== bipA Large ribosomal subunit assembly factor BipA in Escherichia coli ==

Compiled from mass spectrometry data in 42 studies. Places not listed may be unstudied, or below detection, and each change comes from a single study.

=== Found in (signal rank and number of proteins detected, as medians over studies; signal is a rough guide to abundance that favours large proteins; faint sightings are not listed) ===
cultured cells (Escherichia coli with Escherichia virus T7)  #110 of 2700 (1 study)
adhered cells  #75 of 1000 (1 study)
biofilm  #140 of 2400 (1 study)
cultured cells (Escherichia coli with Eggerthella lenta)  #150 of 1300 (1 study)
cultured cells  #240 of 1700 (34 studies, middle half 180 to 350)
SNU-C5 cells (Homo sapiens with Escherichia coli)  #4300 of 9100 (1 study)

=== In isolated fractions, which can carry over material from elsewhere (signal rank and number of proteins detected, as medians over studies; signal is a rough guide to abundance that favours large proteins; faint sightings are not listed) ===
culture medium (Escherichia phage lambda with Escherichia coli)  #72 of 1500 (1 study)
cultured cells, OOPS interphase  #73 of 470 (1 study)
cultured cells, soluble fraction  #240 of 2100 (1 study)
cultured cells, insoluble fraction  #460 of 1900 (3 studies, 110 to 480)

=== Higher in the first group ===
Escherichia coli MG1655 cells grown in LB | dnaKJ deletion vs wild type | 1.5× (n=2)
Escherichia coli K-12 MG1655 cells grown in Gutnick minimal medium and nitrogen-starved for 24 h | hfq deletion vs wild type | 1.3× (n=3)
Escherichia coli ATCC 25922 grown to early stationary phase in Mueller-Hinton broth | nitroxoline-resistant mutant M10 vs wild type | 1.6× (n=4)
Escherichia coli ATCC 25922 cells grown in LB to early stationary phase | corramycin (0.125x MIC) vs DMSO | 1.8× (n=4)

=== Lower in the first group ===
OOPS interphase (protein-RNA adducts) from UV-cross-linked Escherichia coli cells | RNase digestion vs no RNase | 1.7× (n=4)
Escherichia coli K-12 MG1655 cells grown in Gutnick minimal medium and nitrogen-starved for 24 h | sdsR deletion vs wild type | 1.6× (n=3)

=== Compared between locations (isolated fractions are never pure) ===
Escherichia coli cultured cells | outer membrane vesicles vs parent whole bacteria | 6.8× higher (n=3)